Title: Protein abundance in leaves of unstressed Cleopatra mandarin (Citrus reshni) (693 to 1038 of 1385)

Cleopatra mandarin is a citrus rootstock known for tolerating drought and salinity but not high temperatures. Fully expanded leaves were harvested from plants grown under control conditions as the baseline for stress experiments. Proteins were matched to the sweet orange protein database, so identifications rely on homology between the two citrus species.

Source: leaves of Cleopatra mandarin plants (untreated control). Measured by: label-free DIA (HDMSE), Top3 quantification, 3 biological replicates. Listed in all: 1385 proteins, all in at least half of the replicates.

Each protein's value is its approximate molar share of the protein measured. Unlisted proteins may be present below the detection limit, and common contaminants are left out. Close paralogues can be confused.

Expansin-a4 (XP_006480833.1): 0.032%; 50S ribosomal protein L4, chloroplastic (XP_006488488.1): 0.032%; Universal stress protein phos32 (XP_006488847.1): 0.032%; Elongation factor 1-gamma-like isoform x1 (XP_006478210.1): 0.032%; aspartyl protease family protein At5g10770-like (XP_006483510.1): 0.032%; Late embryogenesis abundant protein lea14-a (XP_006475174.1): 0.032%; serine carboxypeptidase II-2 (XP_006474032.1): 0.032%; Probable pyridoxal 5'-phosphate synthase subunit pdx1 (XP_006481040.1): 0.032%; protein disulfide isomerase-like 1-6 (XP_006465616.1): 0.032%; probable cysteine protease RD19B (XP_006487337.1): 0.032%; expansin-A5 (XP_006482617.1): 0.032%; Probable aquaporin pip1-2 (XP_006486357.1): 0.032%; Glyoxylate/succinic semialdehyde reductase 1 isoform x1 (XP_006469385.1): 0.031%; S-adenosylmethionine synthase (XP_024958666.1): 0.031%; Delta-aminolevulinic acid dehydratase, chloroplastic (XP_006472794.1): 0.031%.
Protein curvature thylakoid 1a, chloroplastic (XP_006491220.1): 0.031%; Uncharacterized protein loc102612712 (XP_006467837.1): 0.031%; Protein tic 62, chloroplastic-like isoform x1 (XP_006479363.1): 0.031%; copper transport protein ATX1-like (XP_024950356.1): 0.031%; Dihydrolipoyllysine-residue acetyltransferase component 2 of pyruvate dehydrogenase complex, mitochondrial (XP_006465989.1): 0.031%; 26S proteasome regulatory subunit 8 homolog A (XP_006475777.1): 0.031%; Upstream activation factor subunit uaf30 (XP_006484753.1): 0.031%; class V chitinase-like (XP_006483452.1): 0.031%; 30s ribosomal protein s5, chloroplastic (XP_006467770.1): 0.031%; probable O-methyltransferase 3 (XP_006469137.1): 0.031%; Hypersensitive-induced response protein 2 isoform x2 (XP_006483231.1): 0.031%; Aconitate hydratase, cytoplasmic (XP_006475065.1): 0.031%; 60s ribosomal protein l8-1 (XP_006466932.1): 0.031%; Photosystem ii repair protein psb27-h1, chloroplastic (XP_006491639.1): 0.031%; V-type proton atpase subunit h (XP_006484607.1): 0.031%.
Adenosine kinase 2 (XP_006481490.1): 0.031%; chitinase 2-like (XP_006488227.1): 0.031%; Chloroplast envelope quinone oxidoreductase homolog (XP_006479203.1): 0.031%; GDSL esterase/lipase At5g14450-like (XP_006470214.1): 0.031%; 21 kda protein-like (XP_006490092.1): 0.031%; 33 kda ribonucleoprotein, chloroplastic (XP_006481614.1): 0.031%; 60s ribosomal protein l7-2-like (XP_006465164.1): 0.031%; uncharacterized protein LOC102623523 (XP_006492623.1): 0.031%; 40s ribosomal protein s3-3 (XP_006490820.1): 0.03%; Serine carboxypeptidase-like 51 isoform x3 (XP_024958058.1): 0.03%; Thylakoid lumenal 19 kda protein, chloroplastic (XP_006482893.1): 0.03%; uncharacterized protein At5g48480-like (XP_006470746.1): 0.03%; Probable nadh dehydrogenase ubiquinone 1 alpha subcomplex subunit 5, mitochondrial (XP_006490615.1): 0.03%; Peroxidase 15-like (XP_006492677.1): 0.03%; Sorbitol dehydrogenase isoform x2 (XP_024958392.1): 0.03%.
momilactone A synthase-like (XP_006481517.1): 0.03%; tubulin alpha-2 chain isoform X1 (XP_006482576.1): 0.03%; Stem-specific protein tsjt1 (XP_006489316.1): 0.03%; 50s ribosomal protein l15, chloroplastic (XP_006468702.1): 0.03%; Probable polygalacturonase (XP_006489018.1): 0.03%; Gdsl esterase/lipase at3g48460 (XP_006476962.1): 0.03%; thioredoxin Y1, chloroplastic (XP_006473069.1): 0.03%; Tropinone reductase homolog at5g06060-like (XP_006493557.1): 0.03%; thaumatin-like protein 1b (XP_006493553.1): 0.03%; 6-phosphogluconate dehydrogenase, decarboxylating 1, chloroplastic isoform x2 (XP_006476449.1): 0.03%; Monothiol glutaredoxin-s7, chloroplastic (XP_006468965.1): 0.03%; Uncharacterized protein loc102631030 (XP_006472233.1): 0.03%; Anthranilate n-methyltransferase-like isoform x1 (XP_006478917.1): 0.03%; Bifunctional aspartate aminotransferase and glutamate/aspartate-prephenate aminotransferase isoform x2 (XP_006464262.1): 0.03%; Cysteine synthase-like isoform x1 (XP_006489391.1): 0.03%.
Protein src1-like (XP_006479153.1): 0.03%; Stress-response a/b barrel domain-containing protein up3 (XP_006482407.1): 0.03%; Gtp-binding protein sar1a-like (XP_006492321.1): 0.029%; Rhodanese-like domain-containing protein 14, chloroplastic isoform x1 (XP_006491647.1): 0.029%; Ketol-acid reductoisomerase, chloroplastic (XP_006488972.1): 0.029%; Low quality protein, glycine-rich protein 2, partial (XP_024958210.1): 0.029%; Pyruvate kinase 1, cytosolic (XP_006481919.1): 0.029%; Isoflavone reductase homolog tp7-like (XP_006473525.1): 0.029%; 3-oxoacyl-acyl-carrier-protein synthase i, chloroplastic (XP_006467495.1): 0.029%; Flagellar radial spoke protein 5 isoform x1 (XP_006471366.1): 0.029%; 60s ribosomal protein l35a-1 (XP_006486456.1): 0.029%; Ribosomal protein s12 (chloroplast) (YP_740499.1): 0.029%; 40s ribosomal protein s12 (XP_006493344.1): 0.029%; Acid phosphatase 1-like (XP_006475349.1): 0.029%; Porphobilinogen deaminase, chloroplastic (XP_006484530.1): 0.029%.
Actin-depolymerizing factor 2 (XP_006486066.1): 0.029%; Serine carboxypeptidase-like 7 isoform x6 (XP_006472322.1): 0.028%; Nascent polypeptide-associated complex subunit beta (XP_006466127.1): 0.028%; Protein curvature thylakoid 1d, chloroplastic isoform x2 (XP_006466290.1): 0.028%; Ubp1-associated protein 2c (XP_006485663.1): 0.028%; putative glucose-6-phosphate 1-epimerase (XP_006466815.1): 0.028%; 60s ribosomal protein l5 (XP_006492784.1): 0.028%; Atp-dependent clp protease proteolytic subunit 3, chloroplastic (XP_006482162.1): 0.028%; Beta-hexosaminidase 3 (XP_006468639.1): 0.028%; NDR1/HIN1-like protein 1 (XP_006481585.1): 0.028%; Protein disulfide isomerase-like 1-4 isoform x1 (XP_006488102.1): 0.028%; Elongation factor tu, mitochondrial (XP_006479776.1): 0.028%; cysteine proteinase inhibitor 6-like, partial (XP_006495438.3): 0.028%; NADH dehydrogenase ubiquinone iron-sulfur protein 7, mitochondrial isoform X1 (XP_015385108.1): 0.028%; 60s ribosomal protein l7a-1 (XP_006493242.1): 0.028%.
extracellular ribonuclease LE-like (XP_006483150.1): 0.028%; Atp synthase subunit d, mitochondrial (XP_006485926.1): 0.028%; Chloroplastic lipocalin (XP_006493956.1): 0.028%; 2-oxoglutarate dehydrogenase, mitochondrial-like (XP_006478407.1): 0.028%; Proteasome subunit alpha type-1-b (XP_006473530.1): 0.028%; Fructose-1,6-bisphosphatase, cytosolic (XP_006473049.1): 0.028%; LOW QUALITY PROTEIN, probable glutamyl endopeptidase, chloroplastic (XP_015383442.1): 0.028%; Glutaredoxin-c5, chloroplastic-like isoform x2 (XP_006480159.1): 0.028%; uncharacterized protein OsI_027940-like (XP_006473157.1): 0.027%, detected in 2 of 3; Glyoxylate/succinic semialdehyde reductase 2, chloroplastic isoform x2 (XP_006466035.2): 0.027%; 60s ribosomal protein l27 (XP_006481358.1): 0.027%; Peroxisomal fatty acid beta-oxidation multifunctional protein aim1 (XP_006475648.1): 0.027%; 26s proteasome regulatory subunit 6b homolog (XP_006464959.1): 0.027%; uncharacterized protein At2g34460, chloroplastic (XP_006467493.1): 0.027%; Proteasome subunit beta type-5-like isoform x2 (XP_006484070.1): 0.027%.
Low quality protein, mitochondrial phosphate carrier protein 3, mitochondrial (XP_015382773.2): 0.027%; Peptidyl-prolyl cis-trans isomerase cyp19-3 (XP_006487732.1): 0.027%; Probable polygalacturonase (XP_015385345.1): 0.027%; ubiquitin-conjugating enzyme E2 28 isoform X3 (XP_024955499.1): 0.027%; Secoisolariciresinol dehydrogenase-like (XP_006481516.1): 0.027%; 2-methyl-6-phytyl-1,4-hydroquinone methyltransferase, chloroplastic (XP_006479626.1): 0.027%; uncharacterized protein LOC102618549 (XP_006485063.1): 0.027%; Quinone oxidoreductase pig3 (XP_006467879.1): 0.027%; macrophage migration inhibitory factor homolog isoform X2 (XP_006481117.1): 0.027%; Glucan endo-1,3-beta-glucosidase, basic isoform-like (XP_006491499.2): 0.027%; Glutathione s-transferase f9 (XP_006484982.1): 0.027%; Isocitrate dehydrogenase nad regulatory subunit 1, mitochondrial isoform x1 (XP_006486615.1): 0.027%; haloacid dehalogenase-like hydrolase domain-containing protein At4g39970 (XP_006466246.1): 0.027%; 21 kDa protein (XP_006490094.2): 0.027%; Protein trichome birefringence-like 41 (XP_006477835.1): 0.027%.
glucose-6-phosphate 1-dehydrogenase, cytoplasmic isoform (XP_006469975.1): 0.027%; uncharacterized protein LOC102614509 (XP_006491910.1): 0.027%; Tryptophan synthase alpha chain-like (XP_006479603.1): 0.027%; Long chain acyl-coa synthetase 4 (XP_006476389.1): 0.027%; Aldehyde dehydrogenase family 7 member b4 (XP_006465900.1): 0.027%; Auxin-induced protein pcnt115 (XP_006487489.1): 0.027%; Skp1-like protein 1b (XP_024952267.1): 0.027%; Elongation factor 2-like (XP_006478052.1): 0.027%; 50s ribosomal protein l27, chloroplastic (XP_006470076.1): 0.027%; Atp-dependent clp protease proteolytic subunit 4, chloroplastic (XP_006471624.1): 0.027%; 60s ribosomal protein l22-2 (XP_006479970.1): 0.027%; Atp-dependent clp protease proteolytic subunit-related protein 2, chloroplastic (XP_006477305.1): 0.026%; probable 6-phosphogluconolactonase 4, chloroplastic (XP_006493166.1): 0.026%; Expansin-like b1 (XP_006477094.1): 0.026%; 2-C-methyl-D-erythritol 4-phosphate cytidylyltransferase, chloroplastic (XP_006470808.1): 0.026%.
probable NADH dehydrogenase ubiquinone 1 alpha subcomplex subunit 12 (XP_006478910.1): 0.026%; Tryptophan synthase beta chain 1 (XP_006493944.1): 0.026%; Phospholipase d alpha isoform x1 (XP_006465340.1): 0.026%; Protein dj-1 homolog b-like (XP_006493620.1): 0.026%; uncharacterized protein LOC102631122 (XP_006492256.1): 0.026%; Ref/srpp-like protein at1g67360 (XP_006484096.1): 0.026%; 40s ribosomal protein s18 (XP_006489386.1): 0.026%; 28 kda ribonucleoprotein, chloroplastic (XP_006491370.1): 0.026%; Peptidyl-prolyl cis-trans isomerase fkbp12 (XP_006494602.1): 0.026%; DNA damage-repair/toleration protein DRT100 (XP_006468696.1): 0.026%; Tubulin beta-6 chain (XP_006473665.1): 0.026%; Probable aldo-keto reductase 2 (XP_006487220.1): 0.025%; Obg-like atpase 1 isoform x1 (XP_006468322.1): 0.025%; Citrate synthase, glyoxysomal (XP_006492249.1): 0.025%; Abc transporter i family member 6, chloroplastic (XP_006485514.1): 0.025%.
Phosphoglucomutase, chloroplastic (XP_006490289.1): 0.025%; lysM domain-containing GPI-anchored protein 1 (XP_006472764.1): 0.025%; Uncharacterized protein loc102627881 (XP_006486988.1): 0.025%; Nadh dehydrogenase ubiquinone flavoprotein 1, mitochondrial (XP_006484064.1): 0.025%; Anthranilate synthase alpha subunit 2, chloroplastic (XP_006488497.1): 0.025%; uncharacterized protein LOC102628651 isoform X1 (XP_006484597.1): 0.025%; Non-specific lipid-transfer protein 4 (XP_006492279.1): 0.025%; lysosomal Pro-X carboxypeptidase (XP_024953414.1): 0.025%; Fam10 family protein at4g22670 (XP_006477263.1): 0.025%; nuclear transport factor 2B (XP_006484130.1): 0.025%; uracil phosphoribosyltransferase isoform X1 (XP_006493590.1): 0.025%; 26s proteasome regulatory subunit s10b homolog b (XP_006473559.1): 0.025%; Plastid-lipid-associated protein 6, chloroplastic (XP_006489690.2): 0.025%; tubulin beta-2 chain (XP_006488439.1): 0.025%; Crocetin glucosyltransferase, chloroplastic-like (XP_006478536.2): 0.025%.
Cysteine proteinase cot44 isoform x2 (XP_006473576.1): 0.025%; alcohol dehydrogenase-like 7 isoform X2 (XP_015384315.1): 0.025%; pyrophosphate-energized vacuolar membrane proton pump (XP_006492091.1): 0.025%; Cytochrome b5 (XP_006493156.1): 0.025%; GDSL esterase/lipase At2g04570-like (XP_006469590.1): 0.025%; Red chlorophyll catabolite reductase, chloroplastic (XP_006466607.1): 0.024%; LOW QUALITY PROTEIN, uncharacterized protein LOC102610230 (XP_015389627.1): 0.024%; uncharacterized protein LOC102617438 (XP_006469457.1): 0.024%; pyruvate kinase (NP_001275820.1): 0.024%; 60s ribosomal protein l18a isoform x2 (XP_006477944.1): 0.024%; Uncharacterized protein loc102608828 isoform x1 (XP_006484785.1): 0.024%; 3-oxoacyl-acyl-carrier-protein synthase II, chloroplastic-like (XP_006466136.1): 0.024%; Aspartic proteinase pcs1 (XP_006482080.1): 0.024%; 40s ribosomal protein s14-3-like (XP_006467483.1): 0.024%; Glucose-1-phosphate adenylyltransferase large subunit 3, chloroplastic/amyloplastic (XP_006489328.1): 0.024%.
Probable glutathione s-transferase (XP_006484731.1): 0.024%; 40s ribosomal protein s3-3 (XP_006466354.1): 0.024%; Glucan endo-1,3-beta-glucosidase 7 (XP_006487152.1): 0.024%; Acyl carrier protein 1, chloroplastic (XP_006489168.1): 0.024%; Low quality protein, beta-d-xylosidase 1 (XP_006488872.3): 0.024%; ricin B-like lectin EULS3 (XP_006472141.1): 0.024%; subtilisin-like protease SBT5.3 (XP_006469402.1): 0.024%; Heterodimeric geranylgeranyl pyrophosphate synthase small subunit, chloroplastic (XP_006486670.1): 0.024%; Ferredoxin-thioredoxin reductase catalytic chain, chloroplastic (XP_006482482.1): 0.023%; ATP synthase subunit delta', mitochondrial (XP_006477040.1): 0.023%; 3-oxoacyl-acyl-carrier-protein synthase II, chloroplastic-like (XP_006474686.1): 0.023%; expansin-like B1 (XP_006470179.1): 0.023%; Probable alpha-mannosidase at5g13980 isoform x2 (XP_006468892.1): 0.023%; Low quality protein, udp-arabinopyranose mutase 1 (XP_006482427.1): 0.023%; Plastidal glycolate/glycerate translocator 1, chloroplastic-like (XP_006471454.1): 0.023%.
endochitinase EP3-like (XP_015381235.1): 0.023%; Betaine aldehyde dehydrogenase 1, chloroplastic (XP_006476681.1): 0.023%; D-glycerate 3-kinase, chloroplastic (XP_006465434.1): 0.023%; Glutamate dehydrogenase 1 (XP_006479108.1): 0.023%; uncharacterized protein LOC102611970 isoform X2 (XP_024953233.1): 0.023%; Cysteine proteinase inhibitor 12 (XP_006471323.1): 0.023%; secoisolariciresinol dehydrogenase-like isoform X2 (XP_006481515.1): 0.023%; S-adenosylmethionine synthase 2 (XP_006480299.1): 0.023%; T-complex protein 1 subunit beta (XP_006473745.1): 0.023%; Acidic endochitinase-like (XP_006490121.1): 0.023%; Ureidoglycolate hydrolase isoform x1 (XP_006489533.1): 0.023%; Dehydrin isoform x1 (XP_006473752.1): 0.023%; 60S acidic ribosomal protein P1-like (XP_006491363.1): 0.023%; Probable small nuclear ribonucleoprotein sm d2 isoform x2 (XP_006469273.1): 0.023%; probable steroid-binding protein 3 (XP_006483525.1): 0.023%.
Inositol-3-phosphate synthase (XP_006464258.1): 0.023%; 50s ribosomal protein l10, chloroplastic (XP_006485953.1): 0.022%; 60s ribosomal protein l6-like (XP_006482844.1): 0.022%; Cell division cycle protein 48 homolog (XP_006476838.1): 0.022%; Probable xaa-pro aminopeptidase p isoform x1 (XP_006466732.1): 0.022%; Uncharacterized protein loc102612412 (XP_006467836.1): 0.022%; L-ascorbate peroxidase 3 (XP_006486751.1): 0.022%; 60s ribosomal protein l18-2 (XP_006472133.1): 0.022%; Protein disulfide isomerase-like 2-3 (XP_006469595.2): 0.022%; ubiquinol oxidase, mitochondrial (XP_006487643.1): 0.022%; Aminopeptidase m1 (XP_006474448.1): 0.022%; Anthranilate n-methyltransferase-like isoform x2 (XP_006478916.1): 0.022%; ferredoxin-thioredoxin reductase, variable chain-like (XP_006468671.1): 0.022%; Uncharacterized protein at5g39570 (XP_006482634.1): 0.022%; protein BOBBER 1 (XP_006478057.1): 0.022%.
auxin-repressed 12.5 kDa protein isoform X2 (XP_006467758.1): 0.022%; probable alpha-galactosidase B (XP_006483964.1): 0.022%; Proteasome subunit beta type-2-a (XP_006489431.1): 0.022%; Mitochondrial carnitine/acylcarnitine carrier-like protein (XP_006491741.1): 0.022%; Universal stress protein phos32, partial (XP_015382558.1): 0.022%; Heat shock protein 90-6, mitochondrial (XP_006469512.1): 0.022%; D-3-phosphoglycerate dehydrogenase 1, chloroplastic (XP_006487011.1): 0.022%; Hydroxyphenylpyruvate reductase (XP_006465618.1): 0.022%; anthocyanidin 3-O-glucosyltransferase 2-like (XP_006481379.1): 0.022%; alpha-amylase (XP_006473327.1): 0.022%; Peptidyl-prolyl cis-trans isomerase fkbp16-3, chloroplastic (XP_006478801.1): 0.022%; serine carboxypeptidase-like 50 (XP_006469171.1): 0.022%; Probable n-acetyl-gamma-glutamyl-phosphate reductase, chloroplastic (XP_006480149.1): 0.022%; Metacaspase-4 (XP_006493737.1): 0.022%; 26s proteasome regulatory subunit 7 (XP_006465791.1): 0.022%.
Translation initiation factor if3-4, chloroplastic (XP_006474026.1): 0.022%; Serine carboxypeptidase-like 17 (XP_006486897.1): 0.022%; 60s ribosomal protein l9-like isoform x1 (XP_006478505.1): 0.021%; Gtp-binding protein sar1a (XP_006472182.1): 0.021%; 60S ribosomal protein L30 (XP_024958000.1): 0.021%; Adp,atp carrier protein 3, mitochondrial (XP_006469891.1): 0.021%; Prohibitin-1, mitochondrial-like (XP_006484932.1): 0.021%; Peroxiredoxin-2f, mitochondrial (XP_006489324.1): 0.021%; 3-deoxy-manno-octulosonate cytidylyltransferase, mitochondrial (XP_006464742.1): 0.021%; bifunctional purple acid phosphatase 26 (XP_006474400.1): 0.021%; 3-oxo-delta(4,5)-steroid 5-beta-reductase-like (XP_006472269.1): 0.021%; Clathrin light chain 1-like (XP_006467833.1): 0.021%; Puromycin-sensitive aminopeptidase isoform x2 (XP_006476540.1): 0.021%; 40S ribosomal protein S9-2 (XP_006483187.1): 0.021%; pyrophosphate-energized vacuolar membrane proton pump (XP_006474385.1): 0.021%.
Ll-diaminopimelate aminotransferase, chloroplastic (XP_006486808.1): 0.021%; Low quality protein, protein dj-1 homolog b-like (XP_015381228.1): 0.021%; Psbp domain-containing protein 1, chloroplastic isoform x1 (XP_006472237.1): 0.021%; dolichyl-diphosphooligosaccharide--protein glycosyltransferase 48 kDa subunit isoform X2 (XP_024957936.1): 0.021%; Probable xyloglucan endotransglucosylase/hydrolase protein 23 (XP_006474161.1): 0.02%; 60S ribosomal protein L21-2 (XP_006492822.1): 0.02%; 2-methyl-6-phytyl-1,4-hydroquinone methyltransferase, chloroplastic-like (XP_006489479.1): 0.02%; heparanase-like protein 3 (XP_006474380.1): 0.02%; Universal stress protein a-like protein (XP_006468711.1): 0.02%; peroxisomal (S)-2-hydroxy-acid oxidase-like isoform X1 (XP_006467448.1): 0.02%; Cyclase-like protein 1 (XP_006487020.1): 0.02%; Single-stranded dna-binding protein why1, chloroplastic (XP_006483225.1): 0.02%; Leucine-rich repeat extensin-like protein 4 (XP_006475350.1): 0.02%; Aquaporin pip2-1 (XP_006488095.1): 0.02%; Low quality protein, uncharacterized protein loc102630734 (XP_015384237.2): 0.02%.
28 kDa ribonucleoprotein, chloroplastic (XP_006472543.1): 0.02%; Peroxisomal acyl-coenzyme a oxidase 1 (XP_006477146.1): 0.02%; Pgr5-like protein 1a, chloroplastic isoform x1 (XP_015385397.1): 0.02%; Pyruvate kinase 1, cytosolic-like (XP_006485234.1): 0.02%; uncharacterized protein LOC102620682 (XP_006469548.1): 0.02%; uncharacterized protein LOC107174442 (XP_015380821.1): 0.02%; Gdsl esterase/lipase at5g55050 (XP_024953660.1): 0.02%; Low quality protein, heat shock 70 kda protein (XP_015381136.1): 0.02%; probable O-methyltransferase 3 (XP_015382738.1): 0.02%; Protein tic 40, chloroplastic (XP_006482104.1): 0.02%; Omega-amidase, chloroplastic (XP_006474470.1): 0.02%; Auxin-induced protein pcnt115-like isoform x1 (XP_015388541.1): 0.02%; peptidyl-prolyl cis-trans isomerase FKBP15-1 (XP_006484805.1): 0.02%; glycine--tRNA ligase, mitochondrial 1-like (XP_006487557.1): 0.019%; Probable fructokinase-6, chloroplastic (XP_006482137.1): 0.019%.
uncharacterized protein LOC102608992 (XP_006473498.1): 0.019%; soluble inorganic pyrophosphatase 4 (XP_006480750.1): 0.019%; D-3-phosphoglycerate dehydrogenase 2, chloroplastic-like (XP_006494826.1): 0.019%; Universal stress protein phos32 (XP_006480914.1): 0.019%; uncharacterized protein LOC102613116 isoform X2 (XP_006489158.1): 0.019%; 18.2 kDa class I heat shock protein (XP_006488426.1): 0.019%; T-complex protein 1 subunit eta isoform x2 (XP_024950966.1): 0.019%; Cysteine proteinase inhibitor 5-like (XP_006471203.1): 0.019%; uncharacterized protein LOC102612945 (XP_006471389.1): 0.019%; Epidermis-specific secreted glycoprotein ep1-like (XP_006477736.1): 0.019%; beta-fructofuranosidase, soluble isoenzyme I-like (NP_001275874.1): 0.019%; 40s ribosomal protein s5-like (XP_006481653.1): 0.019%; Protoporphyrinogen oxidase 1, chloroplastic (XP_006492431.1): 0.019%; Glutaredoxin-c4 (XP_006474249.1): 0.019%; glucan endo-1,3-beta-glucosidase-like (XP_006491501.2): 0.019%.
Probable calcium-binding protein cml13 (XP_006477274.1): 0.019%; 10 kda chaperonin 2, chloroplastic (XP_006464381.1): 0.019%; Chaperone protein clpb1 (XP_006477653.1): 0.019%; cysteine desulfurase, mitochondrial (XP_006466404.1): 0.019%; Erbb-3 binding protein 1 (XP_006481067.1): 0.019%; probable plastid-lipid-associated protein 4, chloroplastic isoform X1 (XP_006493527.1): 0.019%; protein MODIFIER OF SNC1 11 (XP_006480543.1): 0.019%; Eukaryotic translation initiation factor 5a (XP_006473995.1): 0.019%; Putative lactoylglutathione lyase (XP_006467421.1): 0.019%; Probable carboxylesterase 12 (XP_006487078.1): 0.018%; Sucrose synthase 2 (XP_006480003.1): 0.018%; 26S proteasome regulatory subunit 6A homolog (XP_006472098.1): 0.018%; Glucan endo-1,3-beta-glucosidase-like (XP_015389806.1): 0.018%; ATP-dependent Clp protease proteolytic subunit 2, mitochondrial (XP_015387503.1): 0.018%; Uncharacterized protein loc102621537 (XP_006492392.2): 0.018%.
Thioredoxin reductase ntrb-like (XP_006467130.1): 0.018%; Dolichyl-diphosphooligosaccharide--protein glycosyltransferase subunit 2 (XP_006479515.1): 0.018%; Proteasome subunit beta type-6 (XP_006483634.1): 0.018%; 40s ribosomal protein s3a (XP_006489441.1): 0.018%; Expansin-a4 (XP_006488339.1): 0.018%; Monothiol glutaredoxin-s15, mitochondrial (XP_006465381.1): 0.018%; 26s proteasome non-atpase regulatory subunit 14 homolog (XP_006473356.1): 0.018%; Serine/arginine-rich splicing factor sr30-like isoform x2 (XP_024952584.1): 0.018%; fatty acid hydroperoxide lyase (NP_001275853.1): 0.018%; Hsp70-hsp90 organizing protein 3-like (XP_006477255.1): 0.018%; 50s ribosomal protein l13, chloroplastic isoform x1 (XP_006478137.1): 0.018%; Probable polygalacturonase (XP_006491165.1): 0.018%; Ras-related protein raba2a (XP_006470954.1): 0.018%; 3-hydroxyisobutyryl-coa hydrolase-like protein 3, mitochondrial isoform x3 (XP_024953205.1): 0.018%; glucose-1-phosphate adenylyltransferase large subunit 1-like isoform X2 (XP_024957436.1): 0.018%.
30s ribosomal protein 3-1, chloroplastic isoform x2 (XP_006484438.1): 0.017%; Uncharacterized protein loc102615118 (XP_006472445.1): 0.017%; 4-diphosphocytidyl-2-c-methyl-d-erythritol kinase, chloroplastic (XP_006470416.1): 0.017%; peroxidase P7-like (XP_006470332.1): 0.017%; Nadh dehydrogenase ubiquinone iron-sulfur protein 1, mitochondrial (XP_006478099.1): 0.017%; Methyl-cpg-binding domain-containing protein 11 (XP_006465326.1): 0.017%; uncharacterized protein LOC102616311 isoform X2 (XP_006482435.1): 0.017%; cysteine desulfurase 1, chloroplastic (XP_006470504.1): 0.017%; 60s ribosomal protein l13-1 (XP_006485662.1): 0.017%; Hexokinase (NP_001275786.1): 0.017%; Phosphoenolpyruvate carboxylase 2 (XP_006469016.1): 0.017%; Aminoacylase-1 isoform x2 (XP_006486586.1): 0.017%; uncharacterized protein LOC102625835 isoform X2 (XP_006484169.1): 0.017%; pectin acetylesterase 9 (XP_006490405.1): 0.017%; 60s ribosomal protein l8 (XP_006469742.1): 0.017%.
synaptotagmin-5 (XP_006490958.1): 0.017%.